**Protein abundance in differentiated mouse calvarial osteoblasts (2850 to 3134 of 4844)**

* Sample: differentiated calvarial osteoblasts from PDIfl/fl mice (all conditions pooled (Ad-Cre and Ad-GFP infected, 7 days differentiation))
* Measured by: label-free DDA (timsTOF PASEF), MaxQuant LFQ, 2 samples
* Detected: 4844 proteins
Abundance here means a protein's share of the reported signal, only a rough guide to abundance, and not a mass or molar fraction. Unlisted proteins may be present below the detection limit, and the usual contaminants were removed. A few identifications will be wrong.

2850. Impa2 Inositol monophosphatase 2 [Q91UZ5] [40 ppm]
2851. Mtfr1l Mitochondrial fission regulator 1-like [Q9CWE0] [40 ppm]
2852. Ggh Gamma-glutamyl hydrolase [Q9Z0L8] [40 ppm]
2853. Ube4a Ubiquitin conjugation factor E4 A [E9Q735] [40 ppm]
2854. Acsf2 Medium-chain acyl-CoA ligase ACSF2, mitochondrial [Q8VCW8] [40 ppm]
2855. Procr Endothelial protein C receptor [Q64695] [40 ppm]
2856. Aspscr1 Tether containing UBX domain for GLUT4 [Q8VBT9] [40 ppm]
2857. Pip4p1 Type 1 phosphatidylinositol 4,5-bisphosphate 4-phosphatase [Q3TWL2] [40 ppm]
2858. Ptk2 Focal adhesion kinase 1 [P34152] [40 ppm]
2859. Bicd2 Protein bicaudal D homolog 2 [Q921C5] [40 ppm]
2860. Sirt5 NAD-dependent protein deacylase sirtuin-5, mitochondrial [Q8K2C6] [40 ppm]
2861. Commd7 COMM domain-containing protein 7 [Q8BG94] [40 ppm]
2862. Pelo Protein pelota homolog [Q80X73] [40 ppm]
2863. Pcyox1l Prenylcysteine oxidase 1-like [Q8C7K6] [40 ppm]
2864. Mccc2 Methylcrotonoyl-CoA carboxylase beta chain, mitochondrial [Q3ULD5] [40 ppm]
2865. Ubl7 Ubiquitin-like protein 7 [Q91W67] [40 ppm]
2866. Klhl22 Kelch-like protein 22 [Q99JN2] [40 ppm]
2867. Bloc1s3 Biogenesis of lysosome-related organelles complex 1 subunit 3 [Q5U5M8] [40 ppm]
2868. Pes1 Pescadillo homolog [Q9EQ61] [40 ppm]
2869. Ikbkb Inhibitor of nuclear factor kappa-B kinase subunit beta [O88351] [40 ppm]
2870. Lancl2 LanC-like protein 2 [Q9JJK2] [40 ppm]
2871. Vasn Vasorin [Q9CZT5] [40 ppm]
2872. Cog6 Conserved oligomeric Golgi complex subunit 6 [Q8R3I3] [40 ppm]
2873. Hspa4l Heat shock 70 kDa protein 4L [P48722] [39 ppm]
2874. Ddx50 ATP-dependent RNA helicase DDX50 [Q99MJ9] [39 ppm]
2875. Synj2bp Synaptojanin-2-binding protein [Q9D6K5] [39 ppm]
2876. Ddx42 ATP-dependent RNA helicase DDX42 [Q810A7] [39 ppm]
2877. Ipo11 Importin-11 [Q8K2V6] [39 ppm]
2878. Sipa1l1 Signal-induced proliferation-associated 1-like protein 1 [Q8C0T5] [39 ppm]
2879. Npr3 Atrial natriuretic peptide receptor 3 [P70180] [39 ppm]
2880. Exoc2 Exocyst complex component 2 [Q9D4H1] [39 ppm]
2881. Son Protein SON [Q9QX47] [39 ppm]
2882. Ncbp3 Nuclear cap-binding protein subunit 3 [Q8BZR9] [39 ppm]
2883. Ldah Lipid droplet-associated hydrolase [Q8BVA5] [39 ppm]
2884. Ptbp3 Polypyrimidine tract-binding protein 3 [Q8BHD7] [39 ppm]
2885. Tia1 Cytotoxic granule associated RNA binding protein TIA1 [P52912] [39 ppm]
2886. Dohh Deoxyhypusine hydroxylase [Q99LN9] [39 ppm]
2887. Efl1 Elongation factor-like GTPase 1 [Q8C0D5] [39 ppm]
2888. Bag5 BAG family molecular chaperone regulator 5 [Q8CI32] [39 ppm]
2889. Htatsf1 17S U2 SnRNP complex component HTATSF1 [Q8BGC0] [39 ppm]
2890. Dock1 Dedicator of cytokinesis protein 1 [Q8BUR4] [39 ppm]
2891. Nup107 Nuclear pore complex protein Nup107 [Q8BH74] [39 ppm]
2892. Steap3 Metalloreductase STEAP3 [Q8CI59] [39 ppm]
2893. Anapc1 Anaphase-promoting complex subunit 1 [P53995] [39 ppm]
2894. Cpsf1 Cleavage and polyadenylation specificity factor subunit 1 [Q9EPU4] [39 ppm]
2895. Mecp2 Methyl-CpG-binding protein 2 [Q9Z2D6] [39 ppm]
2896. Ripor1 Rho family-interacting cell polarization regulator 1 [Q68FE6] [39 ppm]
2897. Hikeshi Protein Hikeshi [Q9DD02] [39 ppm]
2898. Tbl1x F-box-like/WD repeat-containing protein TBL1X [Q9QXE7] [39 ppm]
2899. Prkci Protein kinase C iota type [Q62074] [39 ppm]
2900. Pdcd11 Protein RRP5 homolog [Q6NS46] [39 ppm]
2901. Prpf31 U4/U6 small nuclear ribonucleoprotein Prp31 [Q8CCF0] [39 ppm]
2902. Clip2 CAP-Gly domain-containing linker protein 2 [Q9Z0H8] [39 ppm]
2903. Eif2b1 Translation initiation factor eIF2B subunit alpha [Q99LC8] [39 ppm]
2904. Luzp1 Leucine zipper protein 1 [Q8R4U7] [39 ppm]
2905. Mrps2 Small ribosomal subunit protein uS2m [Q924T2] [39 ppm]
2906. Tbc1d8b TBC1 domain family member 8B [A3KGB4] [39 ppm]
2907. Os9 Protein OS-9 [Q8K2C7] [39 ppm]
2908. Pip4k2c Phosphatidylinositol 5-phosphate 4-kinase type-2 gamma [Q91XU3] [39 ppm]
2909. Card19 Caspase recruitment domain-containing protein 19 [Q9D1I2] [39 ppm]
2910. Cfap20 Cilia- and flagella-associated protein 20 [Q8BTU1] [39 ppm]
2911. Yme1l1 ATP-dependent zinc metalloprotease YME1L1 [O88967] [39 ppm]
2912. Timm10 Mitochondrial import inner membrane translocase subunit Tim10 [P62073] [39 ppm]
2913. Adissp Adipose-secreted signaling protein [Q9D1K7] [39 ppm]
2914. Pds5b Sister chromatid cohesion protein PDS5 homolog B [Q4VA53] [39 ppm]
2915. Larp7 La-related protein 7 [Q05CL8] [39 ppm]
2916. Mrps31 Small ribosomal subunit protein mS31 [Q61733] [38 ppm]
2917. Pdpk1 3-phosphoinositide-dependent protein kinase 1 [Q9Z2A0] [38 ppm]
2918. Nampt Nicotinamide phosphoribosyltransferase [Q99KQ4] [38 ppm]
2919. Mrpl23 Large ribosomal subunit protein uL23m [O35972] [38 ppm]
2920. Bhmt Betaine--homocysteine S-methyltransferase 1 [O35490] [38 ppm]
2921. Stim1 Stromal interaction molecule 1 [P70302] [38 ppm]
2922. Polr2e DNA-directed RNA polymerases I, II, and III subunit RPABC1 [Q80UW8] [38 ppm]
2923. Bola3 BolA-like protein 3 [Q8CEI1] [38 ppm]
2924. Mmab Corrinoid adenosyltransferase MMAB [Q9D273] [38 ppm]
2925. Pgghg Protein-glucosylgalactosylhydroxylysine glucosidase [Q8BP56] [38 ppm]
2926. Slc4a4 Electrogenic sodium bicarbonate cotransporter 1 [O88343] [38 ppm]
2927. Gstk1 Glutathione S-transferase kappa 1 [Q9DCM2] [38 ppm]
2928. Zranb2 Zinc finger Ran-binding domain-containing protein 2 [Q9R020] [38 ppm]
2929. Smg1 Serine/threonine-protein kinase SMG1 [Q8BKX6] [38 ppm]
2930. Mta2 Metastasis-associated protein MTA2 [Q9R190] [38 ppm]
2931. Gopc Golgi-associated PDZ and coiled-coil motif-containing protein [Q8BH60] [38 ppm]
2932. Stxbp3 Syntaxin-binding protein 3 [Q60770] [38 ppm]
2933. Acy3 N-acyl-aromatic-L-amino acid amidohydrolase (carboxylate-forming) [Q91XE4] [38 ppm]
2934. Irf3 Interferon regulatory factor 3 [P70671] [38 ppm]
2935. Pkn1 Serine/threonine-protein kinase N1 [P70268] [38 ppm]
2936. Ankrd13a Ankyrin repeat domain-containing protein 13A [Q80UP5] [38 ppm]
2937. Acy1 Aminoacylase-1 [Q99JW2] [38 ppm]
2938. Mpdu1 Mannose-P-dolichol utilization defect 1 protein [Q9R0Q9] [38 ppm]
2939. Dcun1d1 DCN1-like protein 1 [Q9QZ73] [38 ppm]
2940. Cdc123 Translation initiation factor eIF2 assembly protein [Q8CII2] [38 ppm]
2941. Tbce Tubulin-specific chaperone E [Q8CIV8] [38 ppm]
2942. Scrn2 Secernin-2 [Q8VCA8] [38 ppm]
2943. Gas2 Growth arrest-specific protein 2 [P11862] [38 ppm]
2944. Arhgef7 Rho guanine nucleotide exchange factor 7 [Q9ES28] [38 ppm]
2945. Acot11 Acyl-coenzyme A thioesterase 11 [Q8VHQ9] [38 ppm]
2946. Cog1 Conserved oligomeric Golgi complex subunit 1 [Q9Z160] [38 ppm]
2947. Slc25a10 Mitochondrial dicarboxylate carrier [Q9QZD8] [38 ppm]
2948. Ppp1r21 Protein phosphatase 1 regulatory subunit 21 [Q3TDD9] [38 ppm]
2949. mt-Nd2 NADH-ubiquinone oxidoreductase chain 2 [P03893] [38 ppm]
2950. Lbr Delta(14)-sterol reductase LBR [Q3U9G9] [38 ppm]
2951. Washc1 WASH complex subunit 1 [Q8VDD8] [38 ppm]
2952. Baz1b Tyrosine-protein kinase BAZ1B [Q9Z277] [38 ppm]
2953. Uros Uroporphyrinogen-III synthase [P51163] [38 ppm]
2954. Ei24 Etoposide-induced protein 2.4 [Q61070] [38 ppm]
2955. Vmp1 Vacuole membrane protein 1 [Q99KU0] [38 ppm]
2956. Ccdc25 Coiled-coil domain-containing protein 25 [Q78PG9] [38 ppm]
2957. Prrc2a Protein PRRC2A [Q7TSC1] [38 ppm]
2958. Araf Serine/threonine-protein kinase A-Raf [P04627] [38 ppm]
2959. Trim47 E3 ubiquitin-protein ligase TRIM47 [Q8C0E3] [38 ppm]
2960. Tmem87a Transmembrane protein 87A [Q8BXN9] [38 ppm]
2961. Sil1 Nucleotide exchange factor SIL1 [Q9EPK6] [38 ppm]
2962. Xpo5 Exportin-5 [Q924C1] [38 ppm]
2963. Cd2ap CD2-associated protein [Q9JLQ0] [38 ppm]
2964. Hccs Holocytochrome c-type synthase [P53702] [38 ppm]
2965. Mgmt Methylated-DNA--protein-cysteine methyltransferase [P26187] [37 ppm]
2966. Slirp SRA stem-loop-interacting RNA-binding protein, mitochondrial [Q9D8T7] [37 ppm]
2967. Adh7 All-trans-retinol dehydrogenase [NAD(+)] ADH7 [Q64437] [37 ppm]
2968. Prp4k Serine/threonine-protein kinase PRP4 homolog [Q61136] [37 ppm]
2969. Usp40 Ubiquitin carboxyl-terminal hydrolase 40 [Q8BWR4] [37 ppm]
2970. Kif3a Kinesin-like protein KIF3A [P28741] [37 ppm]
2971. Usp8 Ubiquitin carboxyl-terminal hydrolase 8 [Q80U87] [37 ppm]
2972. Kras GTPase KRas [P32883] [37 ppm]
2973. Serpine2 Glia-derived nexin [Q07235] [37 ppm]
2974. Tmem256 Transmembrane protein 256 [Q5F285] [37 ppm]
2975. Abcc1 Multidrug resistance-associated protein 1 [O35379] [37 ppm]
2976. Prorsd1 Prolyl-tRNA synthetase associated domain-containing protein 1 [Q9D820] [37 ppm]
2977. Ist1 IST1 homolog [Q9CX00] [37 ppm]
2978. Lias Lipoyl synthase, mitochondrial [Q99M04] [37 ppm]
2979. Armcx3 Armadillo repeat-containing X-linked protein 3 [Q8BHS6] [37 ppm]
2980. Sorcs2 VPS10 domain-containing receptor SorCS2 [Q9EPR5] [37 ppm]
2981. Taok1 Serine/threonine-protein kinase TAO1 [Q5F2E8] [37 ppm]
2982. Ccdc124 Coiled-coil domain-containing protein 124 [Q9D8X2] [37 ppm]
2983. Psmg2 Proteasome assembly chaperone 2 [Q9EST4] [37 ppm]
2984. Edil3 EGF-like repeat and discoidin I-like domain-containing protein 3 [O35474] [37 ppm]
2985. Srpk1 SRSF protein kinase 1 [O70551] [37 ppm]
2986. Atl2 Atlastin-2 [Q6PA06] [37 ppm]
2987. Pcnp PEST proteolytic signal-containing nuclear protein [Q6P8I4] [37 ppm]
2988. Ctbp2 C-terminal-binding protein 2 [P56546] [37 ppm]
2989. Sec11c Signal peptidase complex catalytic subunit SEC11C [Q9D8V7] [37 ppm]
2990. Cc2d1a Coiled-coil and C2 domain-containing protein 1A [Q8K1A6] [37 ppm]
2991. Cant1 Soluble calcium-activated nucleotidase 1 [Q8VCF1] [37 ppm]
2992. Numbl Numb-like protein [O08919] [37 ppm]
2993. Ppox Protoporphyrinogen oxidase [P51175] [37 ppm]
2994. Jph2 Junctophilin-2 [Q9ET78] [37 ppm]
2995. Crlf1 Cytokine receptor-like factor 1 [Q9JM58] [37 ppm]
2996. Cdkn2aip CDKN2A-interacting protein [Q8BI72] [37 ppm]
2997. Prkd2 Serine/threonine-protein kinase D2 [Q8BZ03] [37 ppm]
2998. Lrrc40 Leucine-rich repeat-containing protein 40 [Q9CRC8] [37 ppm]
2999. Wars2 Tryptophan--tRNA ligase, mitochondrial [Q9CYK1] [37 ppm]
3000. Prepl Prolyl endopeptidase-like [Q8C167] [37 ppm]
3001. Dhx36 ATP-dependent DNA/RNA helicase DHX36 [Q8VHK9] [37 ppm]
3002. Snx17 Sorting nexin-17 [Q8BVL3] [37 ppm]
3003. Exoc3 Exocyst complex component 3 [Q6KAR6] [37 ppm]
3004. Exoc7 Exocyst complex component 7 [O35250] [37 ppm]
3005. Fam107b Protein FAM107B [Q3TGF2] [36 ppm]
3006. Prkab1 5'-AMP-activated protein kinase subunit beta-1 [Q9R078] [36 ppm]
3007. Arhgap28 Rho GTPase-activating protein 28 [Q8BN58] [36 ppm]
3008. Fn3krp Ketosamine-3-kinase [Q8K274] [36 ppm]
3009. Mrpl37 Large ribosomal subunit protein mL37 [Q921S7] [36 ppm]
3010. Pum1 Pumilio homolog 1 [Q80U78] [36 ppm]
3011. Csad Cysteine sulfinic acid decarboxylase [Q9DBE0] [36 ppm]
3012. Use1 Vesicle transport protein USE1 [Q9CQ56] [36 ppm]
3013. Polr2h DNA-directed RNA polymerases I, II, and III subunit RPABC3 [Q923G2] [36 ppm]
3014. Map4k4 Mitogen-activated protein kinase kinase kinase kinase 4 [P97820] [36 ppm]
3015. Bcas3 BCAS3 microtubule associated cell migration factor [Q8CCN5] [36 ppm]
3016. Cnot3 CCR4-NOT transcription complex subunit 3 [Q8K0V4] [36 ppm]
3017. Pcbd2 Pterin-4-alpha-carbinolamine dehydratase 2 [Q9CZL5] [36 ppm]
3018. Wdr45b WD repeat domain phosphoinositide-interacting protein 3 [Q9CR39] [36 ppm]
3019. Pten Phosphatidylinositol 3,4,5-trisphosphate 3-phosphatase and dual-specificity protein phosphatase PTEN [O08586] [36 ppm]
3020. Mrps22 Small ribosomal subunit protein mS22 [Q9CXW2] [36 ppm]
3021. Rbm12 RNA-binding protein 12 [Q8R4X3] [36 ppm]
3022. Mtor Serine/threonine-protein kinase mTOR [Q9JLN9] [36 ppm]
3023. Plrg1 Pleiotropic regulator 1 [Q922V4] [36 ppm]
3024. Ylpm1 YLP motif-containing protein 1 [Q9R0I7] [36 ppm]
3025. Mtarc2 Mitochondrial amidoxime reducing component 2 [Q922Q1] [36 ppm]
3026. Btd Biotinidase [Q8CIF4] [36 ppm]
3027. Hdgfl3 Hepatoma-derived growth factor-related protein 3 [Q9JMG7] [36 ppm]
3028. Tmem254 Transmembrane protein 254 [P0DN89] [36 ppm]
3029. Gne Bifunctional UDP-N-acetylglucosamine 2-epimerase/N-acetylmannosamine kinase [Q91WG8] [36 ppm]
3030. Elp3 Elongator complex protein 3 [Q9CZX0] [36 ppm]
3031. Ppp1r12b Protein phosphatase 1 regulatory subunit 12B [Q8BG95] [36 ppm]
3032. Add3 Gamma-adducin [Q9QYB5] [36 ppm]
3033. Supt4h1b/Supt4h1a Transcription elongation factor SPT4-B [Q9Z199] [36 ppm]
3034. Usp7 Ubiquitin carboxyl-terminal hydrolase 7 [Q6A4J8] [36 ppm]
3035. Itm2a Integral membrane protein 2A [Q61500] [36 ppm]
3036. Pank4 4'-phosphopantetheine phosphatase [Q80YV4] [36 ppm]
3037. Tprg1l Tumor protein p63-regulated gene 1-like protein [Q9DBS2] [36 ppm]
3038. Erc1 ELKS/Rab6-interacting/CAST family member 1 [Q99MI1] [36 ppm]
3039. Mettl21A Protein N-lysine methyltransferase METTL21A [Q9CQL0] [36 ppm]
3040. Zpr1 Zinc finger protein ZPR1 [Q62384] [36 ppm]
3041. Man1b1 Endoplasmic reticulum mannosyl-oligosaccharide 1,2-alpha-mannosidase [A2AJ15] [36 ppm]
3042. Gphn Gephyrin [Q8BUV3] [36 ppm]
3043. Pkn2 Serine/threonine-protein kinase N2 [Q8BWW9] [35 ppm]
3044. Naa20 N-alpha-acetyltransferase 20 [P61600] [35 ppm]
3045. L3hypdh Trans-L-3-hydroxyproline dehydratase [Q9CXA2] [35 ppm]
3046. Gtf2i General transcription factor II-I [Q9ESZ8] [35 ppm]
3047. Nemf Ribosome quality control complex subunit NEMF [Q8CCP0] [35 ppm]
3048. Pfkfb2 6-phosphofructo-2-kinase/fructose-2,6-bisphosphatase 2 [P70265] [35 ppm]
3049. Pcyt2 Ethanolamine-phosphate cytidylyltransferase [Q922E4] [35 ppm]
3050. Nhlrc2 NHL repeat-containing protein 2 [Q8BZW8] [35 ppm]
3051. Pdk2 [Pyruvate dehydrogenase (acetyl-transferring)] kinase isozyme 2, mitochondrial [Q9JK42] [35 ppm]
3052. Msrb2 Methionine-R-sulfoxide reductase B2, mitochondrial [Q78J03] [35 ppm]
3053. Dvl2 Segment polarity protein dishevelled homolog DVL-2 [Q60838] [35 ppm]
3054. Nt5c2 Cytosolic purine 5'-nucleotidase [Q3V1L4] [35 ppm]
3055. Prrx1 Paired mesoderm homeobox protein 1 [P63013] [35 ppm]
3056. Aaas Aladin [P58742] [35 ppm]
3057. Zfp36l2 mRNA decay activator protein ZFP36L2 [P23949] [35 ppm]
3058. Arhgap35 Rho GTPase-activating protein 35 [Q91YM2] [35 ppm]
3059. Retreg3 Reticulophagy regulator 3 [Q9CQV4] [35 ppm]
3060. Suox Sulfite oxidase, mitochondrial [Q8R086] [35 ppm]
3061. Inppl1 Phosphatidylinositol 3,4,5-trisphosphate 5-phosphatase 2 [Q6P549] [35 ppm]
3062. Apbb2 Amyloid beta precursor protein binding family B member 2 [Q9DBR4] [35 ppm]
3063. Rmdn3 Regulator of microtubule dynamics protein 3 [Q3UJU9] [35 ppm]
3064. Ehbp1 EH domain-binding protein 1 [Q69ZW3] [35 ppm]
3065. Celf2 CUGBP Elav-like family member 2 [Q9Z0H4] [35 ppm]
3066. Trim32 E3 ubiquitin-protein ligase TRIM32 [Q8CH72] [35 ppm]
3067. Lyrm4 LYR motif-containing protein 4 [Q8K215] [35 ppm]
3068. Ankmy2 Ankyrin repeat and MYND domain-containing protein 2 [Q3TPE9] [34 ppm]
3069. Luc7l Putative RNA-binding protein Luc7-like 1 [Q9CYI4] [34 ppm]
3070. Fnbp1l Formin-binding protein 1-like [Q8K012] [34 ppm]
3071. Eml4 Echinoderm microtubule-associated protein-like 4 [Q3UMY5] [34 ppm]
3072. Scrn3 Secernin-3 [Q3TMH2] [34 ppm]
3073. Galnt1 Polypeptide N-acetylgalactosaminyltransferase 1 [O08912] [34 ppm]
3074. Pip4k2b Phosphatidylinositol 5-phosphate 4-kinase type-2 beta [Q80XI4] [34 ppm]
3075. Ehbp1l1 EH domain-binding protein 1-like protein 1 [Q99MS7] [34 ppm]
3076. Ahctf1 Protein ELYS [Q8CJF7] [34 ppm]
3077. Ephb2 Ephrin type-B receptor 2 [P54763] [34 ppm]
3078. Mrps7 Small ribosomal subunit protein uS7m [Q80X85] [34 ppm]
3079. Itch E3 ubiquitin-protein ligase Itchy [Q8C863] [34 ppm]
3080. Ppp4r2 Serine/threonine-protein phosphatase 4 regulatory subunit 2 [Q0VGB7] [34 ppm]
3081. Rnf114 E3 ubiquitin-protein ligase RNF114 [Q9ET26] [34 ppm]
3082. Msto1 Protein misato homolog 1 [Q2YDW2] [34 ppm]
3083. Ttc7a Tetratricopeptide repeat protein 7A [Q8BGB2] [34 ppm]
3084. Ppp1r12c Protein phosphatase 1 regulatory subunit 12C [Q3UMT1] [34 ppm]
3085. Bloc1s4 Biogenesis of lysosome-related organelles complex 1 subunit 4 [Q8VED2] [34 ppm]
3086. Mcm2 DNA replication licensing factor MCM2 [P97310] [34 ppm]
3087. Tmem30a Cell cycle control protein 50A [Q8VEK0] [34 ppm]
3088. Naa25 N-alpha-acetyltransferase 25, NatB auxiliary subunit [Q8BWZ3] [34 ppm]
3089. Slc5a3 Sodium/myo-inositol cotransporter [Q9JKZ2] [34 ppm]
3090. Rrs1 Ribosome biogenesis regulatory protein homolog [Q9CYH6] [34 ppm]
3091. Mlst8 Target of rapamycin complex subunit LST8 [Q9DCJ1] [34 ppm]
3092. Sh3pxd2b SH3 and PX domain-containing protein 2B [A2AAY5] [34 ppm]
3093. Cpsf4 Cleavage and polyadenylation specificity factor subunit 4 [Q8BQZ5] [34 ppm]
3094. Abraxas2 BRISC complex subunit Abraxas 2 [Q3TCJ1] [34 ppm]
3095. Tbk1 Serine/threonine-protein kinase TBK1 [Q9WUN2] [34 ppm]
3096. Wdr35 WD repeat-containing protein 35 [Q8BND3] [34 ppm]
3097. Trim56 E3 ubiquitin-protein ligase TRIM56 [Q80VI1] [34 ppm]
3098. Aktip AKT-interacting protein [Q64362] [34 ppm]
3099. Sirt2 NAD-dependent protein deacetylase sirtuin-2 [Q8VDQ8] [34 ppm]
3100. Mrpl19 Large ribosomal subunit protein bL19m [Q9D338] [34 ppm]
3101. Dtd2 D-aminoacyl-tRNA deacylase 2 [Q8BHA3] [34 ppm]
3102. Gnao1 Guanine nucleotide-binding protein G(o) subunit alpha [P18872] [34 ppm]
3103. Rfc2 Replication factor C subunit 2 [Q9WUK4] [34 ppm]
3104. Rabgef1 Rab5 GDP/GTP exchange factor [Q9JM13] [34 ppm]
3105. Sap18 Histone deacetylase complex subunit SAP18 [O55128] [34 ppm]
3106. Srsf9 Serine/arginine-rich splicing factor 9 [Q9D0B0] [34 ppm]
3107. Fahd2a Oxaloacetate tautomerase Fahd2a, mitochondrial [Q3TC72] [33 ppm]
3108. Dap3 Small ribosomal subunit protein mS29 [Q9ER88] [33 ppm]
3109. Exosc3 Exosome complex component RRP40 [Q7TQK4] [33 ppm]
3110. Col15a1 Collagen alpha-1(XV) chain [O35206] [33 ppm]
3111. Ppp6r3 Serine/threonine-protein phosphatase 6 regulatory subunit 3 [Q922D4] [33 ppm]
3112. Gpr180 Integral membrane protein GPR180 [Q8BPS4] [33 ppm]
3113. Tor4a Torsin-4A [Q8BH02] [33 ppm]
3114. Msantd2 Myb/SANT-like DNA-binding domain-containing protein 2 [Q6NZR2] [33 ppm]
3115. Fbxo6 F-box only protein 6 [Q9QZN4] [33 ppm]
3116. Otud6b Deubiquitinase OTUD6B [Q8K2H2] [33 ppm]
3117. Dnaja3 DnaJ homolog subfamily A member 3, mitochondrial [Q99M87] [33 ppm]
3118. Fbxo38 F-box only protein 38 [Q8BMI0] [33 ppm]
3119. Cln5 Bis(monoacylglycero)phosphate synthase CLN5 [Q3UMW8] [33 ppm]
3120. Des Desmin [P31001] [33 ppm]
3121. Snta1 Alpha-1-syntrophin [Q61234] [33 ppm]
3122. Vps13c Intermembrane lipid transfer protein VPS13C [Q8BX70] [33 ppm]
3123. Eif4e2 Eukaryotic translation initiation factor 4E type 2 [Q8BMB3] [33 ppm]
3124. Cdk2 Cyclin-dependent kinase 2 [P97377] [33 ppm]
3125. Slc26a2 Sulfate transporter [Q62273] [33 ppm]
3126. Crat Carnitine O-acetyltransferase [P47934] [33 ppm]
3127. Armc6 Armadillo repeat-containing protein 6 [Q8BNU0] [33 ppm]
3128. Prpf6 Pre-mRNA-processing factor 6 [Q91YR7] [33 ppm]
3129. Tubgcp3 Gamma-tubulin complex component 3 [P58854] [33 ppm]
3130. Exosc6 Exosome complex component MTR3 [Q8BTW3] [33 ppm]
3131. Fyco1 FYVE and coiled-coil domain-containing protein 1 [Q8VDC1] [33 ppm]
3132. Tap2 Antigen peptide transporter 2 [P36371] [33 ppm]
3133. Sun1 SUN domain-containing protein 1 [Q9D666] [33 ppm]
3134. Naalad2 N-acetylated-alpha-linked acidic dipeptidase 2 [Q9CZR2] [33 ppm]